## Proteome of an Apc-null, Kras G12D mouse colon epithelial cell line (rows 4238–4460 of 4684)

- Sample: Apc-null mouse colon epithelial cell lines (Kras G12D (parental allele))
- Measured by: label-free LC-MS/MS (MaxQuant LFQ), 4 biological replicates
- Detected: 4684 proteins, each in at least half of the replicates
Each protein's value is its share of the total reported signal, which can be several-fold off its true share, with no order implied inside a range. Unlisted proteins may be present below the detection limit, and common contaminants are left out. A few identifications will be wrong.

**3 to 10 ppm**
- Abt1, Activator of basal transcription 1
- Akt2, RAC-beta serine/threonine-protein kinase
- Aldh1a2, Retinal dehydrogenase 2
- Angel2, Protein angel homolog 2
- Atxn3, Ataxin-3
- B3galt6, Beta-1,3-galactosyltransferase 6
- Bst2, Bone marrow stromal antigen 2
- Camk2g/Camk2b, Calcium/calmodulin-dependent protein kinase type II subunit gamma
- Casp2, Caspase-2
- Casp6, Caspase-6
- Casp7, Caspase-7
- Ccdc97, Coiled-coil domain-containing protein 97
- Cdan1, Codanin-1
- Cenpk, Centromere protein K
- Cog1, Conserved oligomeric Golgi complex subunit 1
- Cog5, Conserved oligomeric Golgi complex subunit 5
- Cops9, COP9 signalosome complex subunit 9
- Cpne2, Copine-2
- Crcp, DNA-directed RNA polymerase III subunit RPC9
- Csnk1e, Casein kinase I isoform epsilon
- Cwc25, Pre-mRNA-splicing factor CWC25 homolog
- Cybc1, Cytochrome b-245 chaperone 1
- Ddhd2, Triacylglycerol hydrolase DDHD2
- Ddx28, Probable ATP-dependent RNA helicase DDX28
- Dmxl1, DmX-like protein 1
- Dnaaf2, Protein kintoun
- Dok1, Docking protein 1
- Dph1, 2-(3-amino-3-carboxypropyl)histidine synthase subunit 1
- Dph5, Diphthine methyl ester synthase
- Dtymk, Thymidylate kinase
- Eif2ak2, Interferon-induced, double-stranded RNA-activated protein kinase
- Ep300, Histone acetyltransferase p300
- Eral1, GTPase Era, mitochondrial
- Ess2, Splicing factor ESS-2 homolog
- Etnk1, Ethanolamine kinase 1
- Exd2, Exonuclease 3'-5' domain-containing protein 2
- Fam110a, Protein FAM110A
- Fbxo6, F-box only protein 6
- Fndc3a, Fibronectin type-III domain-containing protein 3A
- Fst, Follistatin
- Gabpb2, GA-binding protein subunit beta-2
- Galc, Galactocerebrosidase
- Gatad1, GATA zinc finger domain-containing protein 1
- Glmp, Glycosylated lysosomal membrane protein
- Grpel2, GrpE protein homolog 2, mitochondrial
- Gtf2h1, General transcription factor IIH subunit 1
- Gtf3c5, General transcription factor 3C polypeptide 5
- Gtpbp3, 5-taurinomethyluridine-[tRNA] synthase subunit GTPB3, mitochondrial
- Guf1, Translation factor Guf1, mitochondrial
- Hebp1, Heme-binding protein 1
- Hectd3, E3 ubiquitin-protein ligase HECTD3
- Hmg20a, High mobility group protein 20A
- Il24, Interleukin-24
- Ints11, Integrator complex subunit 11
- Irs2, Insulin receptor substrate 2
- Itprid2, Protein ITPRID2
- Kansl3, KAT8 regulatory NSL complex subunit 3
- Kmt2a, Histone-lysine N-methyltransferase 2A
- Lin54, Protein lin-54 homolog
- Lmtk2, Serine/threonine-protein kinase LMTK2
- Lum, Lumican
- Map7, Ensconsin
- Mapk8ip3, C-Jun-amino-terminal kinase-interacting protein 3
- Med13, Mediator of RNA polymerase II transcription subunit 13
- Mettl3, N(6)-adenosine-methyltransferase catalytic subunit METTL3
- Mink1, Misshapen-like kinase 1
- Mphosph6, M-phase phosphoprotein 6
- Mrpl16, Large ribosomal subunit protein uL16m
- Mrpl17, Large ribosomal subunit protein bL17m
- Mrps11, Small ribosomal subunit protein uS11m
- Mrps18a, Large ribosomal subunit protein mL66
- Mtmr14, Phosphatidylinositol-3,5-bisphosphate 3-phosphatase MTMR14
- Mtr, Methionine synthase
- Nadk, NAD kinase
- Nadk2, NAD kinase 2, mitochondrial
- Ncam1, Neural cell adhesion molecule 1
- Ndufaf3, NADH dehydrogenase [ubiquinone] 1 alpha subcomplex assembly factor 3
- Nepro, Nucleolus and neural progenitor protein
- Nfic, Nuclear factor 1 C-type
- Nmi, N-myc-interactor
- Nprl3, GATOR1 complex protein NPRL3
- Nt5dc1, 5'-nucleotidase domain-containing protein 1
- Nucb2, Nucleobindin-2
- Ormdl1/Ormdl2, ORM1-like protein 1
- Pacc1, Proton-activated chloride channel
- Pan2, PAN2-PAN3 deadenylation complex catalytic subunit Pan2
- Paxbp1, PAX3- and PAX7-binding protein 1
- Pcgf1, Polycomb group RING finger protein 1
- Pde4dip, Myomegalin
- Pex1, Peroxisomal ATPase PEX1
- Pex13, Peroxisomal membrane protein PEX13
- Pimreg, Protein PIMREG
- Pja2, E3 ubiquitin-protein ligase Praja-2
- Plekha7, Pleckstrin homology domain-containing family A member 7
- Pnpla8, Calcium-independent phospholipase A2-gamma
- Poglut3, Protein O-glucosyltransferase 3
- Ppp1r12b, Protein phosphatase 1 regulatory subunit 12B
- Prkdc, DNA-dependent protein kinase catalytic subunit
- Prmt9, Protein arginine N-methyltransferase 9
- Ptcd1, Pentatricopeptide repeat-containing protein 1, mitochondrial
- Pus10, tRNA pseudouridine synthase Pus10
- Rab3ip, Rab-3A-interacting protein
- Rad54l2, Helicase ARIP4
- Rassf6, Ras association domain-containing protein 6
- Rbl1, Retinoblastoma-like protein 1
- Rbm15b, Putative RNA-binding protein 15B
- Rbm4, RNA-binding protein 4
- Rcc1l, RCC1-like G exchanging factor-like protein
- Rfx1, MHC class II regulatory factor RFX1
- Riok1, Serine/threonine-protein kinase RIO1
- Rnf181, E3 ubiquitin-protein ligase RNF181
- Rnf7, RING-box protein 2
- Rreb1, Ras-responsive element-binding protein 1
- Samd4b, Protein Smaug homolog 2
- Sdhaf2, Succinate dehydrogenase assembly factor 2, mitochondrial
- Sema3e, Semaphorin-3E
- Sephs2, Selenide, water dikinase 2
- Setdb1, Histone-lysine N-methyltransferase SETDB1
- Setx, Probable helicase senataxin
- Sike1, Suppressor of IKBKE 1
- Slc9a1, Sodium/hydrogen exchanger 1
- Sos1, Son of sevenless homolog 1
- Spast, Spastin
- Spns1, Protein spinster homolog 1
- Sqle, Squalene monooxygenase
- Stag1, Cohesin subunit SA-1
- Stk16, Serine/threonine-protein kinase 16
- Stk17b, Serine/threonine-protein kinase 17B
- Ston1, Stonin-1
- Supt7l, STAGA complex 65 subunit gamma
- Tatdn1, Deoxyribonuclease TATDN1
- Tax1bp1, Tax1-binding protein 1 homolog
- Tdrd3, Tudor domain-containing protein 3
- Tex30, Testis-expressed protein 30
- Tfb1m, Dimethyladenosine transferase 1, mitochondrial
- Thap12, 52 kDa repressor of the inhibitor of the protein kinase
- Top3b, DNA topoisomerase 3-beta-1
- Tpd52l1, Tumor protein D53
- Tpmt, Thiopurine S-methyltransferase
- Tprkb, EKC/KEOPS complex subunit Tprkb
- Trappc13, Trafficking protein particle complex subunit 13
- Trim47, E3 ubiquitin-protein ligase TRIM47
- Ube2j1, Ubiquitin-conjugating enzyme E2 J1
- Ugcg, Ceramide glucosyltransferase
- Urm1, Ubiquitin-related modifier 1
- Usp33, Ubiquitin carboxyl-terminal hydrolase 33
- Vma21, Vacuolar ATPase assembly integral membrane protein Vma21
- Wdr11, WD repeat-containing protein 11
- Wdr37, WD repeat-containing protein 37
- Wdr45b, WD repeat domain phosphoinositide-interacting protein 3
- Wls, Protein wntless homolog
- Xpo6, Exportin-6
- Znf281, Zinc finger protein 281
- Znhit2, Zinc finger HIT domain-containing protein 2

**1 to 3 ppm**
- Abtb3, Ankyrin repeat- and BTB/POZ domain-containing protein 3
- Ahcyl2, Putative adenosylhomocysteinase 3
- Atpaf2, ATP synthase mitochondrial F1 complex assembly factor 2
- Brd8, Bromodomain-containing protein 8
- Camlg, Guided entry of tail-anchored proteins factor CAMLG
- Cbr4, 3-oxoacyl-[acyl-carrier-protein] reductase
- Ccm2, Cerebral cavernous malformations protein 2 homolog
- Cdk5rap2, CDK5 regulatory subunit-associated protein 2
- Cnot6, CCR4-NOT transcription complex subunit 6
- Cwh43, PGAP2-interacting protein
- Dnajc17, DnaJ homolog subfamily C member 17
- Dnajc19, Mitochondrial import inner membrane translocase subunit TIM14
- Echdc1, Ethylmalonyl-CoA decarboxylase
- Emc4, ER membrane protein complex subunit 4
- Ercc2, General transcription and DNA repair factor IIH helicase subunit XPD
- Evi5, Ecotropic viral integration site 5 protein
- Exoc5, Exocyst complex component 5
- Fbxl8, F-box/LRR-repeat protein 8
- Foxo3, Forkhead box protein O3
- Frmd4a, FERM domain-containing protein 4A
- Gab1, GRB2-associated-binding protein 1
- Gatc, Glutamyl-tRNA(Gln) amidotransferase subunit C, mitochondrial
- Golga7, Golgin subfamily A member 7
- Gtpbp6, Putative GTP-binding protein 6
- Hira, Protein HIRA
- Hist1h2ap/Hist1h2ao/Hist1h2an/…, Histone H2A type 1-P
- Hnf1b, Hepatocyte nuclear factor 1-beta
- Hsd17b11, Estradiol 17-beta-dehydrogenase 11
- Klhl2, Kelch-like protein 2
- Kmt2d, Histone-lysine N-methyltransferase 2D
- Knl1, Outer kinetochore KNL1 complex subunit KNL1
- Mapk6, Mitogen-activated protein kinase 6
- Mcrip2, MAPK regulated corepressor interacting protein 2
- Med4, Mediator of RNA polymerase II transcription subunit 4
- Mgat2, Alpha-1,6-mannosyl-glycoprotein 2-beta-N-acetylglucosaminyltransferase
- Mrpl34, Large ribosomal subunit protein bL34m
- Myzap, Myocardial zonula adherens protein
- Ncoa3, Nuclear receptor coactivator 3
- Ncoa6, Nuclear receptor coactivator 6
- Nek7, Serine/threonine-protein kinase Nek7
- Nfyc, Nuclear transcription factor Y subunit gamma
- Nme7, Nucleoside diphosphate kinase homolog 7
- Notch2, Neurogenic locus notch homolog protein 2
- Nr2c1, Nuclear receptor subfamily 2 group C member 1
- Orc5, Origin recognition complex subunit 5
- Pelo, Protein pelota homolog
- Pigu, GPI-anchor transamidase component PIGU
- Pop4, Ribonuclease P protein subunit p29
- Psen1, Presenilin-1
- Rai1, Retinoic acid-induced protein 1
- Rpp40, Ribonuclease P protein subunit p40
- Scd2, Stearoyl-CoA desaturase 2
- Selenoo, Protein adenylyltransferase SelO, mitochondrial
- Sfswap, Splicing factor, suppressor of white-apricot homolog
- Slc12a4, Solute carrier family 12 member 4
- Slc27a4, Long-chain fatty acid transport protein 4
- Slc4a7, Sodium bicarbonate cotransporter 3
- Smyd3, Histone-lysine N-methyltransferase SMYD3
- Spryd4, SPRY domain-containing protein 4
- Tbc1d9b, TBC1 domain family member 9B
- Tbck, TBC domain-containing protein kinase-like protein
- Ttc4, Tetratricopeptide repeat protein 4
- Tyw1, S-adenosyl-L-methionine-dependent tRNA 4-demethylwyosine synthase TYW1
- Ubac1, Ubiquitin-associated domain-containing protein 1
- Ubr3, E3 ubiquitin-protein ligase UBR3
- Utp23, rRNA-processing protein UTP23 homolog
- Vkorc1l1, Vitamin K epoxide reductase complex subunit 1-like protein 1
- Vwa8, von Willebrand factor A domain-containing protein 8
- Wdr81, WD repeat-containing protein 81